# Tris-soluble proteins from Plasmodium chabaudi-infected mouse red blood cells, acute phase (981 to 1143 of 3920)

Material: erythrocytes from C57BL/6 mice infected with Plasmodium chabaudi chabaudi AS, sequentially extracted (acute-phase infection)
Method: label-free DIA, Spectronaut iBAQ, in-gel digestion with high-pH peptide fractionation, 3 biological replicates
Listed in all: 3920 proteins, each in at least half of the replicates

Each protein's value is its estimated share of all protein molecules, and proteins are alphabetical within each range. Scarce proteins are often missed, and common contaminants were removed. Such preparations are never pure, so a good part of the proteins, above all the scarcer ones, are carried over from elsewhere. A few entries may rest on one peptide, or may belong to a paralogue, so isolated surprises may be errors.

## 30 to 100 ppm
{"Gene": "Abcb10", "Name": "ATP-binding cassette sub-family B member 10, mitochondrial", "Matched species": "Mus musculus", "Known location": "mitochondrion"}
{"Gene": "Abhd10", "Name": "Palmitoyl-protein thioesterase ABHD10, mitochondrial", "Matched species": "Mus musculus", "Known location": "mitochondrion"}
{"Gene": "Acad8", "Name": "Isobutyryl-CoA dehydrogenase, mitochondrial", "Matched species": "Mus musculus", "Known location": "mitochondrion"}
{"Gene": "Aimp1", "Name": "Aminoacyl tRNA synthase complex-interacting multifunctional protein 1", "Matched species": "Mus musculus", "Known location": "nucleus and cytoplasm"}
{"Gene": "Anxa3", "Name": "Annexin A3", "Matched species": "Mus musculus", "Known location": ""}
{"Gene": "Ap2a1", "Name": "AP-2 complex subunit alpha-1", "Matched species": "Mus musculus", "Known location": "cell membrane and membrane"}
{"Gene": "Arhgap1", "Name": "Rho GTPase-activating protein 1", "Matched species": "Mus musculus", "Known location": "cytoplasm"}
{"Gene": "Arpc5l", "Name": "Actin-related protein 2/3 complex subunit 5-like protein", "Matched species": "Mus musculus", "Known location": "cytoplasm and cytoskeleton"}
{"Gene": "Atp1a1", "Name": "Sodium/potassium-transporting ATPase subunit alpha-1", "Matched species": "Mus musculus", "Known location": "cell membrane and basolateral cell membrane"}
{"Gene": "Atp5me", "Name": "ATP synthase F(0) complex subunit e, mitochondrial", "Matched species": "Mus musculus", "Known location": "mitochondrion"}
{"Gene": "Atp5pd", "Name": "ATP synthase peripheral stalk subunit d, mitochondrial", "Matched species": "Mus musculus", "Known location": "mitochondrion"}
{"Gene": "Atp6v0d1", "Name": "V-type proton ATPase subunit d 1", "Matched species": "Mus musculus", "Known location": "membrane and lysosome"}
{"Gene": "Atp6v1d", "Name": "V-type proton ATPase subunit D", "Matched species": "Mus musculus", "Known location": "membrane and cytoplasmic vesicle"}
{"Gene": "Atp6v1g1", "Name": "V-type proton ATPase subunit G 1", "Matched species": "Mus musculus", "Known location": "apical cell membrane"}
{"Gene": "Blmh", "Name": "Bleomycin hydrolase", "Matched species": "Mus musculus", "Known location": "cytoplasm and cytoplasmic granule"}
{"Gene": "Caprin1", "Name": "Caprin-1", "Matched species": "Mus musculus", "Known location": "cytoplasm and cytoplasmic ribonucleoprotein granule"}
{"Gene": "Cbr1", "Name": "Carbonyl reductase [NADPH] 1", "Matched species": "Mus musculus", "Known location": "cytoplasm"}
{"Gene": "Cdc37", "Name": "Hsp90 co-chaperone Cdc37", "Matched species": "Mus musculus", "Known location": "cytoplasm"}
{"Gene": "Cldn13", "Name": "Claudin-13", "Matched species": "Mus musculus", "Known location": "cell junction and tight junction"}
{"Gene": "Clic4", "Name": "Chloride intracellular channel protein 4", "Matched species": "Mus musculus", "Known location": "cytoplasm and cytoskeleton"}
{"Gene": "Copz1", "Name": "Coatomer subunit zeta-1", "Matched species": "Mus musculus", "Known location": "cytoplasm and Golgi"}
{"Gene": "Coro1b", "Name": "Coronin-1B", "Matched species": "Mus musculus", "Known location": "cytoplasm and cytoskeleton"}
{"Gene": "Cotl1", "Name": "Coactosin-like protein", "Matched species": "Mus musculus", "Known location": "cytoplasm and cytoskeleton"}
{"Gene": "Cox5b", "Name": "Cytochrome c oxidase subunit 5B, mitochondrial", "Matched species": "Mus musculus", "Known location": "mitochondrion"}
{"Gene": "Cpne3", "Name": "Copine-3", "Matched species": "Mus musculus", "Known location": "nucleus and cytoplasm"}
{"Gene": "Creg1", "Name": "Protein CREG1", "Matched species": "Mus musculus", "Known location": "secreted"}
{"Gene": "Cyc1", "Name": "Cytochrome c1, heme protein, mitochondrial", "Matched species": "Mus musculus", "Known location": "mitochondrion"}
{"Gene": "Cyrib", "Name": "CYFIP-related Rac1 interactor B", "Matched species": "Mus musculus", "Known location": "membrane and mitochondrion"}
{"Gene": "Diablo", "Name": "Diablo IAP-binding mitochondrial protein", "Matched species": "Mus musculus", "Known location": "mitochondrion and cytoplasm"}
{"Gene": "Dusp3", "Name": "Dual specificity protein phosphatase 3", "Matched species": "Mus musculus", "Known location": "nucleus and cytoplasm"}
{"Gene": "Eml2", "Name": "Echinoderm microtubule-associated protein-like 2", "Matched species": "Mus musculus", "Known location": "cytoplasm and cytoskeleton"}
{"Gene": "Eprs1", "Name": "Bifunctional glutamate/proline--tRNA ligase", "Matched species": "Mus musculus", "Known location": "cytoplasm and cytosol"}
{"Gene": "Erap1", "Name": "Endoplasmic reticulum aminopeptidase 1", "Matched species": "Mus musculus", "Known location": "endoplasmic reticulum"}
{"Gene": "F10", "Name": "Coagulation factor X", "Matched species": "Mus musculus", "Known location": "secreted"}
{"Gene": "F11r", "Name": "Junctional adhesion molecule A", "Matched species": "Mus musculus", "Known location": "cell junction and tight junction"}
{"Gene": "Fn3krp", "Name": "Ketosamine-3-kinase", "Matched species": "Mus musculus", "Known location": ""}
{"Gene": "Fv4", "Name": "Retrovirus-related Env polyprotein from Fv-4 locus", "Matched species": "Mus musculus", "Known location": ""}
{"Gene": "Fxr2", "Name": "RNA-binding protein FXR2", "Matched species": "Mus musculus", "Known location": "cytoplasm and cytoplasmic ribonucleoprotein granule"}
{"Gene": "Galk1", "Name": "Galactokinase", "Matched species": "Mus musculus", "Known location": ""}
{"Gene": "Gclm", "Name": "Glutamate--cysteine ligase regulatory subunit", "Matched species": "Mus musculus", "Known location": ""}
{"Gene": "Gfer", "Name": "FAD-linked sulfhydryl oxidase ALR", "Matched species": "Mus musculus", "Known location": "mitochondrion"}
{"Gene": "Gnb1", "Name": "Guanine nucleotide-binding protein G(I)/G(S)/G(T) subunit beta-1", "Matched species": "Mus musculus", "Known location": ""}
{"Gene": "Gpd2", "Name": "Glycerol-3-phosphate dehydrogenase, mitochondrial", "Matched species": "Mus musculus", "Known location": "mitochondrion"}
{"Gene": "Grb2", "Name": "Growth factor receptor-bound protein 2", "Matched species": "Mus musculus", "Known location": "nucleus and cytoplasm"}
{"Gene": "H1-4", "Name": "Histone H1.4", "Matched species": "Mus musculus", "Known location": "nucleus and chromosome"}
{"Gene": "Hars1", "Name": "Histidine--tRNA ligase, cytoplasmic", "Matched species": "Mus musculus", "Known location": "cytoplasm"}
{"Gene": "Hnrnpa1", "Name": "Heterogeneous nuclear ribonucleoprotein A1", "Matched species": "Mus musculus", "Known location": "nucleus and cytoplasm"}
{"Gene": "Hnrnph1", "Name": "Heterogeneous nuclear ribonucleoprotein H", "Matched species": "Mus musculus", "Known location": "nucleus and nucleoplasm"}
{"Gene": "Hsd17b8", "Name": "(3R)-3-hydroxyacyl-CoA dehydrogenase", "Matched species": "Mus musculus", "Known location": "mitochondrion"}
{"Gene": "Hsdl2", "Name": "Hydroxysteroid dehydrogenase-like protein 2", "Matched species": "Mus musculus", "Known location": "peroxisome and mitochondrion"}
{"Gene": "Htatip2", "Name": "Protein HTATIP2", "Matched species": "Mus musculus", "Known location": "cytoplasm"}
{"Gene": "Impa1", "Name": "Inositol monophosphatase 1", "Matched species": "Mus musculus", "Known location": "cytoplasm"}
{"Gene": "Ipo5", "Name": "Importin-5", "Matched species": "Mus musculus", "Known location": "cytoplasm and nucleus"}
{"Gene": "Irgm1", "Name": "Immunity-related GTPase family M protein 1", "Matched species": "Mus musculus", "Known location": "Golgi and cell membrane"}
{"Gene": "Ist1", "Name": "IST1 homolog", "Matched species": "Mus musculus", "Known location": "cytoplasmic vesicle and cytoplasm"}
{"Gene": "Itga2", "Name": "Integrin alpha-2", "Matched species": "Mus musculus", "Known location": "membrane"}
{"Gene": "Lman2", "Name": "Vesicular integral-membrane protein VIP36", "Matched species": "Mus musculus", "Known location": "Golgi"}
{"Gene": "Lta4h", "Name": "Leukotriene A-4 hydrolase", "Matched species": "Mus musculus", "Known location": "cytoplasm"}
{"Gene": "Mars1", "Name": "Methionine--tRNA ligase, cytoplasmic", "Matched species": "Mus musculus", "Known location": "cytoplasm and cytosol"}
{"Gene": "Mgll", "Name": "Monoglyceride lipase", "Matched species": "Mus musculus", "Known location": "cytoplasm and cytosol"}
{"Gene": "Mrpl23", "Name": "Large ribosomal subunit protein uL23m", "Matched species": "Mus musculus", "Known location": "mitochondrion"}
{"Gene": "Mrpl24", "Name": "Large ribosomal subunit protein uL24m", "Matched species": "Mus musculus", "Known location": "mitochondrion"}
{"Gene": "Mrpl46", "Name": "Large ribosomal subunit protein mL46", "Matched species": "Mus musculus", "Known location": "mitochondrion"}
{"Gene": "Mrps28", "Name": "Small ribosomal subunit protein bS1m", "Matched species": "Mus musculus", "Known location": "mitochondrion"}
{"Gene": "Mrps30", "Name": "Large ribosomal subunit protein mL65", "Matched species": "Mus musculus", "Known location": "mitochondrion"}
{"Gene": "Mrrf", "Name": "Ribosome-recycling factor, mitochondrial", "Matched species": "Mus musculus", "Known location": "mitochondrion"}
{"Gene": "Msn", "Name": "Moesin", "Matched species": "Mus musculus", "Known location": "cell membrane and cytoplasm"}
{"Gene": "Napg", "Name": "Gamma-soluble NSF attachment protein", "Matched species": "Mus musculus", "Known location": "membrane and Golgi"}
{"Gene": "Ndufaf7", "Name": "Protein arginine methyltransferase NDUFAF7, mitochondrial", "Matched species": "Mus musculus", "Known location": "mitochondrion"}
{"Gene": "Nudt9", "Name": "ADP-ribose pyrophosphatase, mitochondrial", "Matched species": "Mus musculus", "Known location": "mitochondrion"}
{"Gene": "Oxsm", "Name": "3-oxoacyl-[acyl-carrier-protein] synthase, mitochondrial", "Matched species": "Mus musculus", "Known location": "mitochondrion"}
{"Gene": "Pafah1b2", "Name": "Platelet-activating factor acetylhydrolase IB subunit alpha2", "Matched species": "Mus musculus", "Known location": "cytoplasm"}
{"Gene": "PCHAS_0102600", "Name": "RNA-binding protein, putative", "Matched species": "Plasmodium chabaudi", "Known location": ""}
{"Gene": "PCHAS_0104000", "Name": "GYF domain-containing protein, putative", "Matched species": "Plasmodium chabaudi", "Known location": ""}
{"Gene": "PCHAS_0106200", "Name": "translation initiation factor IF-2, putative", "Matched species": "Plasmodium chabaudi", "Known location": ""}
{"Gene": "PCHAS_0111800", "Name": "nucleolar GTP-binding protein 1, putative", "Matched species": "Plasmodium chabaudi", "Known location": ""}
{"Gene": "PCHAS_0202200", "Name": "phenylalanine--tRNA ligase alpha subunit, putative", "Matched species": "Plasmodium chabaudi", "Known location": ""}
{"Gene": "PCHAS_0208600", "Name": "aspartate--tRNA ligase, putative", "Matched species": "Plasmodium chabaudi", "Known location": ""}
{"Gene": "PCHAS_0404700", "Name": "transporter, putative", "Matched species": "Plasmodium chabaudi", "Known location": ""}
{"Gene": "PCHAS_0407200", "Name": "DNA polymerase delta small subunit, putative", "Matched species": "Plasmodium chabaudi", "Known location": ""}
{"Gene": "PCHAS_0418900", "Name": "ATP-dependent RNA helicase DDX60, putative", "Matched species": "Plasmodium chabaudi", "Known location": ""}
{"Gene": "PCHAS_0607100", "Name": "eukaryotic translation initiation factor 5, putative", "Matched species": "Plasmodium chabaudi", "Known location": ""}
{"Gene": "PCHAS_0613300", "Name": "ribonucleoside-diphosphate reductase large subunit, putative", "Matched species": "Plasmodium chabaudi", "Known location": ""}
{"Gene": "PCHAS_0625100", "Name": "tryptophan-rich protein", "Matched species": "Plasmodium chabaudi", "Known location": ""}
{"Gene": "PCHAS_0625200", "Name": "fam-a protein", "Matched species": "Plasmodium chabaudi", "Known location": ""}
{"Gene": "PCHAS_0707500", "Name": "methyltransferase, putative", "Matched species": "Plasmodium chabaudi", "Known location": ""}
{"Gene": "PCHAS_0713500", "Name": "signal recognition particle subunit SRP72, putative", "Matched species": "Plasmodium chabaudi", "Known location": ""}
{"Gene": "PCHAS_0809200", "Name": "ATP-dependent protease ATPase subunit ClpY, putative", "Matched species": "Plasmodium chabaudi", "Known location": ""}
{"Gene": "PCHAS_0810900", "Name": "exoribonuclease, putative", "Matched species": "Plasmodium chabaudi", "Known location": ""}
{"Gene": "PCHAS_0901400", "Name": "phenylalanine--tRNA ligase beta subunit, putative", "Matched species": "Plasmodium chabaudi", "Known location": ""}
{"Gene": "PCHAS_0903000", "Name": "translocon component PTEX88, putative", "Matched species": "Plasmodium chabaudi", "Known location": ""}
{"Gene": "PCHAS_0906200", "Name": "tetratricopeptide repeat protein, putative", "Matched species": "Plasmodium chabaudi", "Known location": ""}
{"Gene": "PCHAS_0916100", "Name": "conserved protein, unknown function", "Matched species": "Plasmodium chabaudi", "Known location": ""}
{"Gene": "PCHAS_0923000", "Name": "protein phosphatase, putative", "Matched species": "Plasmodium chabaudi", "Known location": ""}
{"Gene": "PCHAS_0926900", "Name": "fam-d protein", "Matched species": "Plasmodium chabaudi", "Known location": ""}
{"Gene": "PCHAS_1120300", "Name": "signal recognition particle subunit SRP68, putative", "Matched species": "Plasmodium chabaudi", "Known location": ""}
{"Gene": "PCHAS_1127700", "Name": "polyadenylate-binding protein 3, putative", "Matched species": "Plasmodium chabaudi", "Known location": ""}
{"Gene": "PCHAS_1209800", "Name": "dolichyl-phosphate-mannose--protein mannosyltransferase, putative", "Matched species": "Plasmodium chabaudi", "Known location": ""}
{"Gene": "PCHAS_1219300", "Name": "conserved protein, unknown function", "Matched species": "Plasmodium chabaudi", "Known location": ""}
{"Gene": "PCHAS_1220900", "Name": "lysophospholipase, putative", "Matched species": "Plasmodium chabaudi", "Known location": ""}
{"Gene": "PCHAS_1229100", "Name": "mannose-6-phosphate isomerase, putative", "Matched species": "Plasmodium chabaudi", "Known location": ""}
{"Gene": "PCHAS_1235800", "Name": "single-stranded DNA-binding protein, putative", "Matched species": "Plasmodium chabaudi", "Known location": ""}
{"Gene": "PCHAS_1243100", "Name": "AP-1/2 complex subunit beta, putative", "Matched species": "Plasmodium chabaudi", "Known location": ""}
{"Gene": "PCHAS_1302300", "Name": "fam-a protein", "Matched species": "Plasmodium chabaudi", "Known location": ""}
{"Gene": "PCHAS_1326600", "Name": "pyridoxal 5'-phosphate synthase, putative", "Matched species": "Plasmodium chabaudi", "Known location": ""}
{"Gene": "PCHAS_1352700", "Name": "AMMECR1 domain-containing protein, putative", "Matched species": "Plasmodium chabaudi", "Known location": ""}
{"Gene": "PCHAS_1353800", "Name": "MSP7-like protein", "Matched species": "Plasmodium chabaudi", "Known location": ""}
{"Gene": "PCHAS_1401700", "Name": "acyl-CoA synthetase, putative", "Matched species": "Plasmodium chabaudi", "Known location": ""}
{"Gene": "PCHAS_1414900", "Name": "lipoate-protein ligase 1, putative", "Matched species": "Plasmodium chabaudi", "Known location": ""}
{"Gene": "PCHAS_1416200", "Name": "exportin-T, putative", "Matched species": "Plasmodium chabaudi", "Known location": ""}
{"Gene": "PCHAS_1416900", "Name": "choline-phosphate cytidylyltransferase, putative", "Matched species": "Plasmodium chabaudi", "Known location": ""}
{"Gene": "PCHAS_1426800", "Name": "RNA-binding protein, putative", "Matched species": "Plasmodium chabaudi", "Known location": ""}
{"Gene": "PCHAS_1428500", "Name": "hydroxymethyldihydropterin pyrophosphokinase-dihydropteroate synthase, putative", "Matched species": "Plasmodium chabaudi", "Known location": ""}
{"Gene": "PCHAS_1439100", "Name": "conserved Plasmodium protein, unknown function", "Matched species": "Plasmodium chabaudi", "Known location": ""}
{"Gene": "PCHAS_1463400", "Name": "pre-mRNA-splicing factor RBM22, putative", "Matched species": "Plasmodium chabaudi", "Known location": ""}
{"Gene": "Pdhx", "Name": "Pyruvate dehydrogenase protein X component, mitochondrial", "Matched species": "Mus musculus", "Known location": "mitochondrion"}
{"Gene": "Pip5k1a", "Name": "Phosphatidylinositol 4-phosphate 5-kinase type-1 alpha", "Matched species": "Mus musculus", "Known location": "cell membrane and cytoplasm"}
{"Gene": "Prkca", "Name": "Protein kinase C alpha type", "Matched species": "Mus musculus", "Known location": "cytoplasm and cell membrane"}
{"Gene": "Prkg1", "Name": "cGMP-dependent protein kinase 1", "Matched species": "Mus musculus", "Known location": "cytoplasm"}
{"Gene": "Pros1", "Name": "Vitamin K-dependent protein S", "Matched species": "Mus musculus", "Known location": "secreted"}
{"Gene": "Prps1", "Name": "Ribose-phosphate pyrophosphokinase 1", "Matched species": "Mus musculus", "Known location": ""}
{"Gene": "Psma6", "Name": "Proteasome subunit alpha type-6", "Matched species": "Mus musculus", "Known location": "cytoplasm and nucleus"}
{"Gene": "Psmb6", "Name": "Proteasome subunit beta type-6", "Matched species": "Mus musculus", "Known location": "cytoplasm and nucleus"}
{"Gene": "Psmc3", "Name": "26S proteasome regulatory subunit 6A", "Matched species": "Mus musculus", "Known location": "cytoplasm and nucleus"}
{"Gene": "Psmc5", "Name": "26S proteasome regulatory subunit 8", "Matched species": "Mus musculus", "Known location": "cytoplasm and nucleus"}
{"Gene": "Psmd11", "Name": "26S proteasome non-ATPase regulatory subunit 11", "Matched species": "Mus musculus", "Known location": ""}
{"Gene": "Psmd12", "Name": "26S proteasome non-ATPase regulatory subunit 12", "Matched species": "Mus musculus", "Known location": ""}
{"Gene": "Psmd3", "Name": "26S proteasome non-ATPase regulatory subunit 3", "Matched species": "Mus musculus", "Known location": ""}
{"Gene": "Psmd6", "Name": "26S proteasome non-ATPase regulatory subunit 6", "Matched species": "Mus musculus", "Known location": ""}
{"Gene": "Psmd9", "Name": "26S proteasome non-ATPase regulatory subunit 9", "Matched species": "Mus musculus", "Known location": ""}
{"Gene": "Pygb", "Name": "Glycogen phosphorylase, brain form", "Matched species": "Mus musculus", "Known location": ""}
{"Gene": "Qdpr", "Name": "Dihydropteridine reductase", "Matched species": "Mus musculus", "Known location": ""}
{"Gene": "Rab37", "Name": "Ras-related protein Rab-37", "Matched species": "Mus musculus", "Known location": "cytoplasmic vesicle and cell projection"}
{"Gene": "Rab9a", "Name": "Ras-related protein Rab-9A", "Matched species": "Mus musculus", "Known location": "cell membrane and endoplasmic reticulum"}
{"Gene": "Rac2", "Name": "Ras-related C3 botulinum toxin substrate 2", "Matched species": "Mus musculus", "Known location": "cytoplasm and membrane"}
{"Gene": "Reep6", "Name": "Receptor expression-enhancing protein 6", "Matched species": "Mus musculus", "Known location": "endoplasmic reticulum and cytoplasmic vesicle"}
{"Gene": "Rps15a", "Name": "Small ribosomal subunit protein uS8", "Matched species": "Mus musculus", "Known location": "cytoplasm and nucleus"}
{"Gene": "Rps21", "Name": "Small ribosomal subunit protein eS21", "Matched species": "Mus musculus", "Known location": "cytoplasm and cytosol"}
{"Gene": "Rtn3", "Name": "Reticulon-3", "Matched species": "Mus musculus", "Known location": "endoplasmic reticulum and Golgi"}
{"Gene": "Sars1", "Name": "Serine--tRNA ligase, cytoplasmic", "Matched species": "Mus musculus", "Known location": "cytoplasm and nucleus"}
{"Gene": "Sec22b", "Name": "Vesicle-trafficking protein SEC22b", "Matched species": "Mus musculus", "Known location": "endoplasmic reticulum and Golgi"}
{"Gene": "Serpinb2", "Name": "Plasminogen activator inhibitor 2, macrophage", "Matched species": "Mus musculus", "Known location": "cytoplasm and secreted"}
{"Gene": "Skp1", "Name": "S-phase kinase-associated protein 1", "Matched species": "Mus musculus", "Known location": ""}
{"Gene": "Slamf1", "Name": "Signaling lymphocytic activation molecule", "Matched species": "Mus musculus", "Known location": "cell membrane"}
{"Gene": "Snx3", "Name": "Sorting nexin-3", "Matched species": "Mus musculus", "Known location": "early endosome and cytoplasmic vesicle"}
{"Gene": "Specc1", "Name": "Cytospin-B", "Matched species": "Mus musculus", "Known location": "nucleus and membrane"}
{"Gene": "Stx11", "Name": "Syntaxin-11", "Matched species": "Mus musculus", "Known location": "membrane and Golgi"}
{"Gene": "Tardbp", "Name": "TAR DNA-binding protein 43", "Matched species": "Mus musculus", "Known location": "nucleus and cytoplasm"}
{"Gene": "Tgm2", "Name": "Protein-glutamine gamma-glutamyltransferase 2", "Matched species": "Mus musculus", "Known location": "cytoplasm and cytosol"}
{"Gene": "Tollip", "Name": "Toll-interacting protein", "Matched species": "Mus musculus", "Known location": "cytoplasm and endosome"}
{"Gene": "Tpd52l2", "Name": "Tumor protein D54", "Matched species": "Mus musculus", "Known location": ""}
{"Gene": "Trnt1", "Name": "CCA tRNA nucleotidyltransferase 1, mitochondrial", "Matched species": "Mus musculus", "Known location": "mitochondrion and cytoplasm"}
{"Gene": "Ttc7a", "Name": "Tetratricopeptide repeat protein 7A", "Matched species": "Mus musculus", "Known location": "cytoplasm and cell membrane"}
{"Gene": "Txndc5", "Name": "Thioredoxin domain-containing protein 5", "Matched species": "Mus musculus", "Known location": "endoplasmic reticulum"}
{"Gene": "Txnl1", "Name": "Thioredoxin-like protein 1", "Matched species": "Mus musculus", "Known location": "cytoplasm and nucleus"}
{"Gene": "Ube2v1", "Name": "Ubiquitin-conjugating enzyme E2 variant 1", "Matched species": "Mus musculus", "Known location": "nucleus"}
{"Gene": "Ufd1", "Name": "Ubiquitin recognition factor in ER-associated degradation protein 1", "Matched species": "Mus musculus", "Known location": "nucleus and cytoplasm"}
{"Gene": "Ugp2", "Name": "UTP--glucose-1-phosphate uridylyltransferase", "Matched species": "Mus musculus", "Known location": "cytoplasm"}
{"Gene": "Uros", "Name": "Uroporphyrinogen-III synthase", "Matched species": "Mus musculus", "Known location": "cytoplasm and cytosol"}
{"Gene": "Usp14", "Name": "Ubiquitin carboxyl-terminal hydrolase 14", "Matched species": "Mus musculus", "Known location": "cytoplasm and cell membrane"}
{"Gene": "Xpnpep1", "Name": "Xaa-Pro aminopeptidase 1", "Matched species": "Mus musculus", "Known location": "cytoplasm and cytosol"}
{"Gene": "Yars2", "Name": "Tyrosine--tRNA ligase, mitochondrial", "Matched species": "Mus musculus", "Known location": "mitochondrion"}
{"Gene": "Ykt6", "Name": "Synaptobrevin homolog YKT6", "Matched species": "Mus musculus", "Known location": "cytoplasm and cytosol"}